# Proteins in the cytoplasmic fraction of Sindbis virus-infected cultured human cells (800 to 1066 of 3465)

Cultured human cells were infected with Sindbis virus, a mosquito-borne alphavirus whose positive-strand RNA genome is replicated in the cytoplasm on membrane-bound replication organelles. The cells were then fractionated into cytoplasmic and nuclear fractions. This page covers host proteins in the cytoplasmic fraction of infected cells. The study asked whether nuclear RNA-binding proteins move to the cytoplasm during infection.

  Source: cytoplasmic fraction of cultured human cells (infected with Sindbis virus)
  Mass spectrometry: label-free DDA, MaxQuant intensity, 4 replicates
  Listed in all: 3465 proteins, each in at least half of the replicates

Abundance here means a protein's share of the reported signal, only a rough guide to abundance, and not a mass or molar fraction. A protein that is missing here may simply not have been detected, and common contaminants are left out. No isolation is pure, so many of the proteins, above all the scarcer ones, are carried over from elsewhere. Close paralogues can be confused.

gene	description	abundance (%)	usual_location
PGM3	Phosphoacetylglucosamine mutase	0.018	
RTN4	Reticulon-4	0.018	endoplasmic reticulum and cell membrane
PSPC1	Paraspeckle component 1	0.018	nucleus and nucleolus
TPD52L2	Tumor protein D54	0.018	
ATP2B1	Plasma membrane calcium-transporting ATPase 1	0.017	cell membrane and basolateral cell membrane
DLST	Dihydrolipoyllysine-residue succinyltransferase component of 2-oxoglutarate dehydrogenase complex, mitochondrial	0.017	mitochondrion and nucleus
ZRANB2	Zinc finger Ran-binding domain-containing protein 2	0.017	nucleus
ELAC2	Zinc phosphodiesterase ELAC protein 2	0.017	mitochondrion and nucleus
USP7	Ubiquitin carboxyl-terminal hydrolase 7	0.017	nucleus and cytoplasm
PGM1	Phosphoglucomutase-1	0.017	cytoplasm
SRP14	Signal recognition particle 14 kDa protein	0.017	cytoplasm
GAPVD1	GTPase-activating protein and VPS9 domain-containing protein 1	0.017	membrane and endosome
VBP1	Prefoldin subunit 3	0.017	cytoplasm and nucleus
IMPDH1	Inosine-5'-monophosphate dehydrogenase 1	0.017	cytoplasm and nucleus
PTPN1	Tyrosine-protein phosphatase non-receptor type 1	0.017	endoplasmic reticulum
PAFAH1B1	Platelet-activating factor acetylhydrolase IB subunit beta	0.017	cytoplasm and cytoskeleton
HADH	Hydroxyacyl-coenzyme A dehydrogenase, mitochondrial	0.017	mitochondrion
JPT1	Jupiter microtubule associated homolog 1	0.017	nucleus and cytoplasm
PMPCA	Mitochondrial-processing peptidase subunit alpha	0.017	mitochondrion
SART3	Spliceosome associated factor 3, U4/U6 recycling protein	0.017	nucleus and nucleoplasm
LETM1	Mitochondrial proton/calcium exchanger protein	0.017	mitochondrion
SCAMP3	Secretory carrier-associated membrane protein 3	0.017	membrane
CUL4B	Cullin-4B	0.017	cytoplasm and nucleus
XPOT	Exportin-T	0.017	nucleus and cytoplasm
BCCIP	BRCA2 and CDKN1A-interacting protein	0.017	nucleus and cytoplasm
CLIC4	Chloride intracellular channel protein 4	0.017	cytoplasm and cytoskeleton
SNRPD1	Small nuclear ribonucleoprotein Sm D1	0.017	cytoplasm and cytosol
SRSF11	Serine/arginine-rich splicing factor 11	0.017	nucleus
SUPT6H	Transcription elongation factor SPT6	0.017	nucleus
ECH1	Delta(3,5)-Delta(2,4)-dienoyl-CoA isomerase, mitochondrial	0.017	mitochondrion and peroxisome
SLIRP	SRA stem-loop-interacting RNA-binding protein, mitochondrial	0.017	mitochondrion and nucleus
SEPHS1	Selenide, water dikinase 1	0.017	cell membrane and nucleus
EIF5	Eukaryotic translation initiation factor 5	0.016	cytoplasm
SRP9	Signal recognition particle 9 kDa protein	0.016	cytoplasm
ALDH9A1	4-trimethylaminobutyraldehyde dehydrogenase	0.016	cytoplasm and cytosol
SPTBN1	Spectrin beta chain, non-erythrocytic 1	0.016	cytoplasm and cytoskeleton
CNPY2	Protein canopy homolog 2	0.016	endoplasmic reticulum
NAA50	N-alpha-acetyltransferase 50	0.016	cytoplasm and nucleus
TWF1	Twinfilin-1	0.016	cytoplasm and cytoskeleton
AP3D1	AP-3 complex subunit delta-1	0.016	cytoplasm and Golgi
APMAP	Adipocyte plasma membrane-associated protein	0.016	membrane
EIF3K	Eukaryotic translation initiation factor 3 subunit K	0.016	nucleus and cytoplasm
AP3B1	AP-3 complex subunit beta-1	0.016	cytoplasmic vesicle and clathrin-coated vesicle membrane
ACP1	Low molecular weight phosphotyrosine protein phosphatase	0.016	cytoplasm
MARCKSL1	MARCKS-related protein	0.016	cytoplasm and cytoskeleton
PDHA1	Pyruvate dehydrogenase E1 component subunit alpha, somatic form, mitochondrial	0.016	mitochondrion
EEF1E1	Eukaryotic translation elongation factor 1 epsilon-1	0.016	cytoplasm and cytosol
UBE2K	Ubiquitin-conjugating enzyme E2 K	0.016	cytoplasm
HM13	Signal peptide peptidase	0.016	endoplasmic reticulum and membrane
AIP	AH receptor-interacting protein	0.016	cytoplasm
DPYSL5	Dihydropyrimidinase-related protein 5	0.016	cytoplasm
BLVRA	Biliverdin reductase A	0.016	cytoplasm and cytosol
PAFAH1B3	Platelet-activating factor acetylhydrolase IB subunit alpha1	0.016	cytoplasm
MLEC	Malectin	0.016	endoplasmic reticulum
NDUFS2	NADH dehydrogenase [ubiquinone] iron-sulfur protein 2, mitochondrial	0.016	mitochondrion
TBCE	Tubulin-specific chaperone E	0.016	cytoplasm and cytoskeleton
TUBB8	Tubulin beta-8 chain	0.016	cytoplasm and cytoskeleton
SNRNP70	U1 small nuclear ribonucleoprotein 70 kDa	0.016	nucleus and nucleoplasm
SLC25A1	Tricarboxylate transport protein, mitochondrial	0.016	mitochondrion
RAC1/RAC2	Ras-related C3 botulinum toxin substrate 1	0.016	cell membrane and melanosome
NRDC	Nardilysin	0.016	mitochondrion and cell projection
TFG	Protein TFG	0.015	endoplasmic reticulum
ALDH1A2	Retinal dehydrogenase 2	0.015	cytoplasm
FAM50A	Protein FAM50A	0.015	nucleus
PFDN6	Prefoldin subunit 6	0.015	
UCHL3	Ubiquitin carboxyl-terminal hydrolase isozyme L3	0.015	cytoplasm
SBDS	Ribosome maturation protein SBDS	0.015	cytoplasm and nucleus
RPL39P5/RPL39	Putative ribosomal protein eL39-like 5	0.015	
PFDN1	Prefoldin subunit 1	0.015	
OXCT1	Succinyl-CoA:3-ketoacid coenzyme A transferase 1, mitochondrial	0.015	mitochondrion
POLR1B	DNA-directed RNA polymerase I subunit RPA2	0.015	nucleus and nucleolus
SEPTIN9	Septin-9	0.015	cytoplasm and cytoskeleton
SNRPD2	Small nuclear ribonucleoprotein Sm D2	0.015	cytoplasm and cytosol
TXNDC17	Thioredoxin domain-containing protein 17	0.015	cytoplasm
CGN	Cingulin	0.015	cell junction and tight junction
GLA	Alpha-galactosidase A	0.015	lysosome
GPS1	COP9 signalosome complex subunit 1	0.015	cytoplasm and nucleus
MAT2B	Methionine adenosyltransferase 2 subunit beta	0.015	
NNT	NAD(P) transhydrogenase, mitochondrial	0.015	mitochondrion
UBE2M	NEDD8-conjugating enzyme Ubc12	0.015	
MACF1	Microtubule-actin cross-linking factor 1, isoforms 1/2/3/4/5	0.015	cytoplasm and cytoskeleton
RBM39	RNA-binding protein 39	0.015	nucleus
CPNE1	Copine-1	0.015	nucleus and cytoplasm
CUL2	Cullin-2	0.015	nucleus
SGTA	Small glutamine-rich tetratricopeptide repeat-containing protein alpha	0.015	cytoplasm and nucleus
SCP2	Sterol carrier protein 2	0.015	peroxisome and cytoplasm
CNOT1	CCR4-NOT transcription complex subunit 1	0.015	cytoplasm and p-body
PREP	Prolyl endopeptidase	0.015	cytoplasm
TFAM	Transcription factor A, mitochondrial	0.015	mitochondrion
TMX1	Thioredoxin-related transmembrane protein 1	0.015	endoplasmic reticulum and mitochondrion
GTF2F1	General transcription factor IIF subunit 1	0.015	nucleus
GTPBP1	GTP-binding protein 1	0.015	cytoplasm
MCTS1	Malignant T-cell-amplified sequence 1	0.015	cytoplasm
ZMPSTE24	CAAX prenyl protease 1 homolog	0.015	endoplasmic reticulum and nucleus
FKBP5	Peptidyl-prolyl cis-trans isomerase FKBP5	0.015	cytoplasm and nucleus
COPS3	COP9 signalosome complex subunit 3	0.015	cytoplasm and nucleus
SERPINB6	Serpin B6	0.015	cytoplasm
GMFB	Glia maturation factor beta	0.015	
SEC24C	Protein transport protein Sec24C	0.015	cytoplasmic vesicle and copii-coated vesicle membrane
SNRPB/SNRPN	Small nuclear ribonucleoprotein-associated proteins B and B'	0.015	cytoplasm and cytosol
PAFAH1B2	Platelet-activating factor acetylhydrolase IB subunit alpha2	0.015	cytoplasm
PCNP	PEST proteolytic signal-containing nuclear protein	0.015	nucleus
SKIC8	Superkiller complex protein 8	0.015	nucleus and cytoplasm
CSNK2B	Casein kinase II subunit beta	0.015	nucleus
UBQLN1	Ubiquilin-1	0.014	cytoplasm and nucleus
GNPDA1	Glucosamine-6-phosphate deaminase 1	0.014	cytoplasm
UCHL5	Ubiquitin carboxyl-terminal hydrolase isozyme L5	0.014	cytoplasm and nucleus
SORD	Sorbitol dehydrogenase	0.014	mitochondrion and cell projection
SLK	STE20-like serine/threonine-protein kinase	0.014	cytoplasm
AP1M1	AP-1 complex subunit mu-1	0.014	Golgi and cytoplasmic vesicle
EDC4	Enhancer of mRNA-decapping protein 4	0.014	cytoplasm and p-body
ATP5MG	ATP synthase F(0) complex subunit g, mitochondrial	0.014	mitochondrion
DENR	Density-regulated protein	0.014	cytoplasm
EPHX1	Epoxide hydrolase 1	0.014	microsome membrane and endoplasmic reticulum
SRPK1	SRSF protein kinase 1	0.014	cytoplasm and nucleus
PNPT1	Polyribonucleotide nucleotidyltransferase 1, mitochondrial	0.014	cytoplasm and mitochondrion
ARL3	ADP-ribosylation factor-like protein 3	0.014	Golgi and cytoplasm
SLC1A5	Neutral amino acid transporter B(0)	0.014	cell membrane and melanosome
ME1	NADP-dependent malic enzyme	0.014	cytoplasm
DNMT1	DNA (cytosine-5)-methyltransferase 1	0.014	nucleus
ZNF207	BUB3-interacting and GLEBS motif-containing protein ZNF207	0.014	nucleus and chromosome
DDAH1	N(G),N(G)-dimethylarginine dimethylaminohydrolase 1	0.014	
TSR1	Pre-rRNA-processing protein TSR1 homolog	0.014	nucleus and nucleolus
PTPN11	Tyrosine-protein phosphatase non-receptor type 11	0.014	cytoplasm and nucleus
DLAT	Dihydrolipoyllysine-residue acetyltransferase component of pyruvate dehydrogenase complex, mitochondrial	0.014	mitochondrion
FBL	rRNA 2'-O-methyltransferase fibrillarin	0.014	nucleus and nucleolus
SRPRA	Signal recognition particle receptor subunit alpha	0.014	endoplasmic reticulum
SNRPA	U1 small nuclear ribonucleoprotein A	0.014	nucleus
ZC3H15	Zinc finger CCCH domain-containing protein 15	0.014	cytoplasm and nucleus
AGPS	Alkyldihydroxyacetonephosphate synthase, peroxisomal	0.014	peroxisome
UBR4	E3 ubiquitin-protein ligase UBR4	0.014	cytoplasm and cytoskeleton
DYNC1I2	Cytoplasmic dynein 1 intermediate chain 2	0.014	cytoplasm and cytoskeleton
ACADM	Medium-chain specific acyl-CoA dehydrogenase, mitochondrial	0.014	mitochondrion
TXNRD1	Thioredoxin reductase 1, cytoplasmic	0.014	cytoplasm and nucleus
COPG1	Coatomer subunit gamma-1	0.014	cytoplasm and Golgi
TMEM43	Transmembrane protein 43	0.014	endoplasmic reticulum and nucleus
TUBG1/TUBG2	Tubulin gamma-1 chain	0.014	cytoplasm and cytoskeleton
PPP5C	Serine/threonine-protein phosphatase 5	0.014	nucleus and cytoplasm
BPNT1	3'(2'),5'-bisphosphate nucleotidase 1	0.014	
U2SURP	U2 snRNP-associated SURP motif-containing protein	0.014	nucleus
CPSF6	Cleavage and polyadenylation specificity factor subunit 6	0.014	nucleus and nucleoplasm
SOD2	Superoxide dismutase [Mn], mitochondrial	0.014	mitochondrion
EFHD1	EF-hand domain-containing protein D1	0.014	mitochondrion
AGK	Acylglycerol kinase, mitochondrial	0.014	mitochondrion
PMPCB	Mitochondrial-processing peptidase subunit beta	0.014	mitochondrion
GTF2I	General transcription factor II-I	0.014	cytoplasm and nucleus
CSK	Tyrosine-protein kinase CSK	0.014	cytoplasm and cell membrane
DNAJC8	DnaJ homolog subfamily C member 8	0.014	nucleus
KPNA3	Importin subunit alpha-4	0.013	cytoplasm and nucleus
PRRC2A	Protein PRRC2A	0.013	cytoplasm and nucleus
XPNPEP1	Xaa-Pro aminopeptidase 1	0.013	cytoplasm and cytosol
UROD	Uroporphyrinogen decarboxylase	0.013	cytoplasm and cytosol
PSMB7	Proteasome subunit beta type-7	0.013	cytoplasm and nucleus
HTATSF1	17S U2 SnRNP complex component HTATSF1	0.013	nucleus and chromosome
CLUH	Clustered mitochondria protein homolog	0.013	cytoplasm and cytoplasmic granule
MTA2	Metastasis-associated protein MTA2	0.013	nucleus
RPA3	Replication protein A 14 kDa subunit	0.013	nucleus
PITRM1	Presequence protease, mitochondrial	0.013	mitochondrion
RPS6KA3	Ribosomal protein S6 kinase alpha-3	0.013	nucleus and cytoplasm
SYAP1	Synapse-associated protein 1	0.013	cytoplasm and perinuclear region
SAMHD1	Deoxynucleoside triphosphate triphosphohydrolase SAMHD1	0.013	nucleus and chromosome
AIMP2	Aminoacyl tRNA synthase complex-interacting multifunctional protein 2	0.013	cytoplasm and cytosol
CALD1	Caldesmon	0.013	cytoplasm and cytoskeleton
DTYMK	Thymidylate kinase	0.013	
APEH	Acylamino-acid-releasing enzyme	0.013	cytoplasm
COPG2	Coatomer subunit gamma-2	0.013	cytoplasm and cytosol
CHMP4B	Charged multivesicular body protein 4b	0.013	cytoplasm and cytosol
SSR4	Translocon-associated protein subunit delta	0.013	endoplasmic reticulum
ERLIN2	Erlin-2	0.013	endoplasmic reticulum
NAA25	N-alpha-acetyltransferase 25, NatB auxiliary subunit	0.013	cytoplasm
RNH1	Ribonuclease inhibitor	0.013	cytoplasm and nucleus
MRPL12	Large ribosomal subunit protein bL12m	0.013	mitochondrion
BASP1	Brain acid soluble protein 1	0.013	cell membrane and cell projection
KRT8	Keratin, type II cytoskeletal 8	0.013	cytoplasm and nucleus
EIF2B1	Translation initiation factor eIF2B subunit alpha	0.013	cytoplasm and cytosol
LRRC40	Leucine-rich repeat-containing protein 40	0.013	
DNAJA2	DnaJ homolog subfamily A member 2	0.013	membrane
COPE	Coatomer subunit epsilon	0.013	cytoplasm and Golgi
SCFD1	Sec1 family domain-containing protein 1	0.013	cytoplasm and endoplasmic reticulum
HNRNPDL	Heterogeneous nuclear ribonucleoprotein D-like	0.013	nucleus and cytoplasm
PSME1	Proteasome activator complex subunit 1	0.013	
DBNL	Drebrin-like protein	0.013	cytoplasm and cytoskeleton
DHX30	ATP-dependent RNA helicase DHX30	0.013	cytoplasm and mitochondrion
RTRAF	RNA transcription, translation and transport factor protein	0.012	nucleus and cytoplasm
MANF	Mesencephalic astrocyte-derived neurotrophic factor	0.012	secreted and endoplasmic reticulum
TTC1	Tetratricopeptide repeat protein 1	0.012	
DNPH1	5-hydroxymethyl-dUMP N-hydrolase	0.012	cytoplasm and nucleus
PFDN5	Prefoldin subunit 5	0.012	nucleus and cytoplasm
ARPC4	Actin-related protein 2/3 complex subunit 4	0.012	cytoplasm and cytoskeleton
ANXA7	Annexin A7	0.012	
SH3GL1	Endophilin-A2	0.012	cytoplasm and early endosome membrane
SRRM1	Serine/arginine repetitive matrix protein 1	0.012	nucleus
HLA-A	HLA class I histocompatibility antigen, A alpha chain	0.012	cell membrane and endoplasmic reticulum
PDS5A	Sister chromatid cohesion protein PDS5 homolog A	0.012	nucleus
DPP3	Dipeptidyl peptidase 3	0.012	cytoplasm and cytosol
SNRPF	Small nuclear ribonucleoprotein F	0.012	cytoplasm and cytosol
TXNDC12	Thioredoxin domain-containing protein 12	0.012	endoplasmic reticulum
ADISSP	Adipose-secreted signaling protein	0.012	secreted
KCTD12	BTB/POZ domain-containing protein KCTD12	0.012	presynaptic cell membrane and postsynaptic cell membrane
CARHSP1	Calcium-regulated heat-stable protein 1	0.012	cytoplasm and p-body
PUS7	Pseudouridylate synthase 7 homolog	0.012	nucleus
XRN2	5'-3' exoribonuclease 2	0.012	nucleus and nucleolus
ALDH1B1	Aldehyde dehydrogenase X, mitochondrial	0.012	mitochondrion
PGAM5	Serine/threonine-protein phosphatase PGAM5, mitochondrial	0.012	mitochondrion
DIABLO	Diablo IAP-binding mitochondrial protein	0.012	mitochondrion and cytoplasm
NAXE	NAD(P)H-hydrate epimerase	0.012	mitochondrion and secreted
NDUFS3	NADH dehydrogenase [ubiquinone] iron-sulfur protein 3, mitochondrial	0.012	mitochondrion
ATAD1	Outer mitochondrial transmembrane helix translocase	0.012	mitochondrion and peroxisome
CYFIP1	Cytoplasmic FMR1-interacting protein 1	0.012	cytoplasm and perinuclear region
MYDGF	Myeloid-derived growth factor	0.012	secreted and endoplasmic reticulum
PPIL1	Peptidyl-prolyl cis-trans isomerase-like 1	0.012	nucleus
NUTF2	Nuclear transport factor 2	0.012	cytoplasm and cytosol
HDGFL2	Hepatoma-derived growth factor-related protein 2	0.012	nucleus and cytoplasm
SNRPD3	Small nuclear ribonucleoprotein Sm D3	0.012	cytoplasm and cytosol
DCXR	L-xylulose reductase	0.012	membrane
AASDHPPT	L-aminoadipate-semialdehyde dehydrogenase-phosphopantetheinyl transferase	0.012	cytoplasm and cytosol
NAPA	Alpha-soluble NSF attachment protein	0.012	cell membrane
NOMO2/NOMO1/NOMO3	BOS complex subunit NOMO2	0.012	endoplasmic reticulum
MRI1	Methylthioribose-1-phosphate isomerase	0.012	nucleus and cytoplasm
HEXB	Beta-hexosaminidase subunit beta	0.012	lysosome and cytoplasmic vesicle
TIMM44	Mitochondrial import inner membrane translocase subunit TIM44	0.012	mitochondrion
TYMS	Thymidylate synthase	0.012	nucleus and cytoplasm
CDC5L	Cell division cycle 5-like protein	0.012	nucleus and cytoplasm
EML4	Echinoderm microtubule-associated protein-like 4	0.012	cytoplasm and cytoskeleton
RBM3	RNA-binding protein 3	0.012	nucleus and cytoplasm
ARPC3	Actin-related protein 2/3 complex subunit 3	0.012	cytoplasm and cytoskeleton
TMED9	Transmembrane emp24 domain-containing protein 9	0.012	endoplasmic reticulum and Golgi
ME2	NAD-dependent malic enzyme, mitochondrial	0.012	mitochondrion
DNAJC9	DnaJ homolog subfamily C member 9	0.012	nucleus and cytoplasm
CDK4	Cyclin-dependent kinase 4	0.012	cytoplasm and nucleus
TSNAX	Translin-associated protein X	0.012	cytoplasm and perinuclear region
TES	Testin	0.012	cytoplasm and cell junction
ITPA	Inosine triphosphate pyrophosphatase	0.012	cytoplasm
GEMIN5	Gem-associated protein 5	0.012	nucleus and nucleoplasm
LUC7L3	Luc7-like protein 3	0.011	nucleus
AKR7A2	Aflatoxin B1 aldehyde reductase member 2	0.011	mitochondrion and Golgi
SRSF1	Serine/arginine-rich splicing factor 1	0.011	cytoplasm and nucleus
ELOB	Elongin-B	0.011	nucleus
UGGT1	UDP-glucose:glycoprotein glucosyltransferase 1	0.011	endoplasmic reticulum
ARPC1A	Actin-related protein 2/3 complex subunit 1A	0.011	cytoplasm and cytoskeleton
FAF1	FAS-associated factor 1	0.011	nucleus
NAP1L4	Nucleosome assembly protein 1-like 4	0.011	nucleus and cytoplasm
DYNLRB1/DYNLRB2	Dynein light chain roadblock-type 1	0.011	cytoplasm and cytoskeleton
DBI	Acyl-CoA-binding protein	0.011	endoplasmic reticulum and Golgi
NDUFS1	NADH-ubiquinone oxidoreductase 75 kDa subunit, mitochondrial	0.011	mitochondrion
COASY	Bifunctional coenzyme A synthase	0.011	cytoplasm and mitochondrion
CAPNS1	Calpain small subunit 1	0.011	cytoplasm and cell membrane
PKN2	Serine/threonine-protein kinase N2	0.011	cytoplasm and nucleus
YARS2	Tyrosine--tRNA ligase, mitochondrial	0.011	mitochondrion
CORO1C	Coronin-1C	0.011	cell membrane and cell projection
RAB21	Ras-related protein Rab-21	0.011	endoplasmic reticulum and Golgi
GET3	ATPase GET3	0.011	cytoplasm and endoplasmic reticulum
SEC23B	Protein transport protein Sec23B	0.011	cytoplasmic vesicle and copii-coated vesicle membrane
PHPT1	14 kDa phosphohistidine phosphatase	0.011	cytoplasm
FXR1	RNA-binding protein FXR1	0.011	cytoplasm and cytoplasmic ribonucleoprotein granule
CSNK2A2	Casein kinase II subunit alpha'	0.011	nucleus and cytoplasm
PROCR	Endothelial protein C receptor	0.011	membrane
PTPA	Serine/threonine-protein phosphatase 2A activator	0.011	cytoplasm and nucleus
WBP11	WW domain-binding protein 11	0.011	nucleus and cytoplasm
NUP210	Nuclear pore membrane glycoprotein 210	0.011	nucleus and nuclear pore complex
ACACA	Acetyl-CoA carboxylase 1	0.011	cytoplasm and cytosol
CDKN2A	Cyclin-dependent kinase inhibitor 2A	0.011	cytoplasm and nucleus
COLGALT1	Procollagen galactosyltransferase 1	0.011	endoplasmic reticulum
MAP2K2	Dual specificity mitogen-activated protein kinase kinase 2	0.011	cytoplasm and membrane
NHERF1	Na(+)/H(+) exchange regulatory cofactor NHE-RF1	0.011	cytoplasm and apical cell membrane
SPART	Spartin	0.011	cytoplasm and midbody
STAT3	Signal transducer and activator of transcription 3	0.011	cytoplasm and nucleus